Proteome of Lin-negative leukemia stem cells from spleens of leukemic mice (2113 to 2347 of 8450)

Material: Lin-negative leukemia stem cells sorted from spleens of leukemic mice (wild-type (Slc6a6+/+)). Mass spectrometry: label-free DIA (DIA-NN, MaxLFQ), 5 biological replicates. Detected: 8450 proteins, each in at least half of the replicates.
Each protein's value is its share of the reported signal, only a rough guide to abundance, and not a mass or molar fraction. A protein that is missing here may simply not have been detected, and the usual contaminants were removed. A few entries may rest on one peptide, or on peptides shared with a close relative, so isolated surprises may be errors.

rank,gene,accession,abundance (ppm)
2113,Snrpe,P62305,79
2114,Zpr1,Q62384,79
2115,Sh3bgrl,Q9JJU8,79
2116,Zc3hav1,Q3UPF5,79
2117,Map1s,Q8C052,79
2118,Efl1,Q8C0D5,79
2119,Recql,Q9Z129,79
2120,Crip2,Q9DCT8,79
2121,Mgat2,Q921V5,79
2122,Idh1,O88844,79
2123,Smarcb1,Q9Z0H3,79
2124,Parp3,Q3ULW8,79
2125,Ubp1,Q811S7,79
2126,Trnt1,Q8K1J6,79
2127,Mrpl47,Q8K2Y7,79
2128,Myh10,Q61879,79
2129,Itga4,Q00651,78
2130,Clp1,Q99LI9,78
2131,Calm1/Calm2/Calm3,P0DP26,78
2132,Pik3cd,O35904,78
2133,Eml4,Q3UMY5,78
2134,Mrpl28,Q9D1B9,78
2135,Ap1s1,P61967,78
2136,Mob3a,Q8BSU7,78
2137,Wdr75,Q3U821,78
2138,Tiprl,Q8BH58,78
2139,Mettl2,Q8BMK1,78
2140,Inpp5b,Q8K337,78
2141,Arrb1,Q8BWG8,78
2142,Mak16,Q8BGS0,78
2143,Ndufaf2,Q59J78,78
2144,Dynll2,Q9D0M5,78
2145,Fra10ac1,Q8BP78,78
2146,Eri1,Q7TMF2,78
2147,Ndufaf3,Q9JKL4,78
2148,Ddx49,Q4FZF3,78
2149,Utp6,Q8VCY6,78
2150,Taco1,Q8K0Z7,78
2151,Gaa,P70699,78
2152,Dnajb1,Q9QYJ3,78
2153,Rbbp5,Q8BX09,78
2154,Pym1,Q8CHP5,77
2155,Kpna4,O35343,77
2156,Pop1,Q8K205,77
2157,Atg7,Q9D906,77
2158,Poldip2,Q91VA6,77
2159,Surf6,P70279,77
2160,Tbc1d15,Q9CXF4,77
2161,Psmf1,Q8BHL8,77
2162,Uba7,Q9DBK7,77
2163,Snx6,Q6P8X1,77
2164,Wdr33,Q8K4P0,77
2165,Mrpl46,Q9EQI8,77
2166,Nfyc,P70353,77
2167,Pzp,Q61838,77
2168,Dcun1d5,Q9CXV9,77
2169,Cwc27,Q3TKY6,77
2170,Samsn1,P57725,77
2171,Ppil2,Q9D787,76
2172,Smndc1,Q8BGT7,76
2173,Gtf2b,P62915,76
2174,Nudt3,Q9JI46,76
2175,Aldh7a1,Q9DBF1,76
2176,Cdc34,Q8CFI2,76
2177,Atp6v1c1,Q9Z1G3,76
2178,Uso1,Q9Z1Z0,76
2179,Tsfm,Q9CZR8,76
2180,Cul5,Q9D5V5,76
2181,Opa1,P58281,76
2182,Urb2,E9Q7L1,76
2183,Spart,Q8R1X6,76
2184,Fyb1,O35601,76
2185,Gmppb,Q8BTZ7,76
2186,Agps,Q8C0I1,76
2187,Adpgk,Q8VDL4,76
2188,Txnl4a,P83877,76
2189,Pepd,Q11136,76
2190,Ctnnd1,P30999,76
2191,Rab3gap1,Q80UJ7,76
2192,Paf1,Q8K2T8,76
2193,Selenbp1,P17563,76
2194,Hells,Q60848,76
2195,Rab5a,Q9CQD1,75
2196,Ptpn1,P35821,75
2197,Pum2,Q80U58,75
2198,Gfpt1,P47856,75
2199,Rhot2,Q8JZN7,75
2200,Cox7a2l,Q61387,75
2201,Gtf3c2,Q8BL74,75
2202,Dimt1,Q9D0D4,75
2203,Mbd2,Q9Z2E1,75
2204,Clta,O08585,75
2205,Sacm1l,Q9EP69,75
2206,Ptprc,P06800,75
2207,Thumpd3,P97770,75
2208,Haus6,Q6NV99,75
2209,Acot13,Q9CQR4,75
2210,Osbpl8,B9EJ86,75
2211,Trim25,Q61510,75
2212,Oxnad1,Q8VE38,75
2213,Ntmt1,Q8R2U4,75
2214,Clybl,Q8R4N0,75
2215,Nif3l1,Q9EQ80,75
2216,Dcaf13,Q6PAC3,75
2217,Ciao1,Q99KN2,75
2218,Nckap1l,Q8K1X4,75
2219,Cdc73,Q8JZM7,75
2220,Lrrfip1,Q3UZ39,74
2221,Ube2e1,P52482,74
2222,Ccdc61,Q3UJV1,74
2223,Elac2,Q80Y81,74
2224,Bcl2l13,P59017,74
2225,Galnt1,O08912,74
2226,Mfsd10,Q9D2V8,74
2227,Podxl,Q9R0M4,74
2228,Mrpl18,Q9CQL5,74
2229,Tmem109,Q3UBX0,74
2230,Zcchc8,Q9CYA6,74
2231,Wdr74,Q8VCG3,74
2232,Mrps30,Q9D0G0,74
2233,Mrps25,Q9D125,74
2234,Mbd3,Q9Z2D8,74
2235,Cdk9,Q99J95,74
2236,Cpsf1,Q9EPU4,74
2237,Drap1,Q9D6N5,74
2238,Tmx2,Q9D710,74
2239,Ints4,Q8CIM8,74
2240,Hexa,P29416,74
2241,Sdad1,Q80UZ2,74
2242,Gtpbp1,O08582,73
2243,Ssu72,Q9CY97,73
2244,Ap3b1,Q9Z1T1,73
2245,Fam3c,Q91VU0,73
2246,Pdlim1,O70400,73
2247,Kgd4,Q9CQX8,73
2248,Sh3gl1,Q62419,73
2249,Ppm1b,P36993,73
2250,Prg2,Q61878,73
2251,Litaf,Q9JLJ0,73
2252,Vps28,Q9D1C8,73
2253,Rab33b,O35963,73
2254,Rrp8,Q9DB85,73
2255,Ccdc124,Q9D8X2,73
2256,Faf1,P54731,73
2257,Grpel1,Q99LP6,73
2258,Picalm,Q7M6Y3,73
2259,Mtpap,Q9D0D3,73
2260,Iscu,Q9D7P6,73
2261,Pigs,Q6PD26,73
2262,Mrps15,Q9DC71,73
2263,Mrpl41,Q9CQN7,73
2264,Crnkl1,P63154,73
2265,Pold3,Q9EQ28,73
2266,Arhgef7,Q9ES28,73
2267,Rpf1,Q7TND5,73
2268,Mrps31,Q61733,73
2269,Prrc2a,Q7TSC1,73
2270,Nap1l1,P28656,73
2271,Armc1,Q9D7A8,73
2272,Galnt7,Q80VA0,73
2273,Ttc27,Q8CD92,73
2274,Cep55,Q8BT07,73
2275,Spag7,Q7TNE3,72
2276,Pxn,Q8VI36,72
2277,Tars2,Q3UQ84,72
2278,Mrpl17,Q9D8P4,72
2279,Dnaaf10,Q8BGF3,72
2280,Yme1l1,O88967,72
2281,Gucy2d,A0A0U1RPR8,72
2282,Zc3h4,Q6ZPZ3,72
2283,Cstf2t,Q8C7E9,72
2284,Atp6v1g1,Q9CR51,72
2285,Stx2,Q00262,72
2286,Coa3,Q9D2R6,72
2287,Czib,Q8BHG2,72
2288,Ddx52,Q8K301,72
2289,Ahcyl1,Q80SW1,72
2290,Igbp1,Q61249,72
2291,Ccdc137,Q8R0K4,72
2292,Ncf4,P97369,72
2293,Rdh11,Q9QYF1,72
2294,Uba3,Q8C878,72
2295,Ostc,Q78XF5,72
2296,Abhd16a,Q9Z1Q2,72
2297,Csnk1d,Q9DC28,72
2298,Ddi2,A2ADY9,72
2299,Ermp1,Q3UVK0,72
2300,Exosc1,Q9DAA6,72
2301,Radx,Q8C779,72
2302,Sp1,O89090,72
2303,Hnrnpll,Q921F4,72
2304,Tbl1xr1,Q8BHJ5,72
2305,Ppp1r12a,Q9DBR7,71
2306,Acaca,Q5SWU9,71
2307,Impa2,Q91UZ5,71
2308,Zc3h14,Q8BJ05,71
2309,Plk1,Q07832,71
2310,Aup1,P70295,71
2311,Fn3krp,Q8K274,71
2312,Dock10,Q8BZN6,71
2313,E2f4,Q8R0K9,71
2314,Eloa,Q8CB77,71
2315,Nt5c3b,Q3UFY7,71
2316,Usp4,P35123,71
2317,Cmss1,Q9CZT6,71
2318,Exosc4,Q921I9,71
2319,Eml2,Q7TNG5,71
2320,Nt5dc2,A0A2I3BR81,71
2321,Cdk2ap1,O35207,71
2322,Rpp14,Q9CQH8,71
2323,Pip4k2a,O70172,71
2324,Cnot2,Q8C5L3,71
2325,Kdsr,Q6GV12,71
2326,Cops8,Q8VBV7,71
2327,Lypla1,P97823,71
2328,Dido1,Q8C9B9,71
2329,Nanp,Q9CPT3,71
2330,Scfd1,Q8BRF7,71
2331,Nsdhl,Q9R1J0,71
2332,Myef2,Q8C854,70
2333,Alg5,Q9DB25,70
2334,Mrpl21,Q9D1N9,70
2335,Eif2b3,B1AUN2,70
2336,Utp11,Q9CZJ1,70
2337,Stk38,Q91VJ4,70
2338,Ezh2,Q61188,70
2339,Mpc2,Q9D023,70
2340,Tex10,Q3URQ0,70
2341,Commd2,Q8BXC6,70
2342,Naa20,P61600,70
2343,Serpina3n,Q91WP6,70
2344,Mrpl15,Q9CPR5,70
2345,Chchd4,Q8VEA4,70
2346,Rif1,Q6PR54,70
2347,Ints7,Q7TQK1,70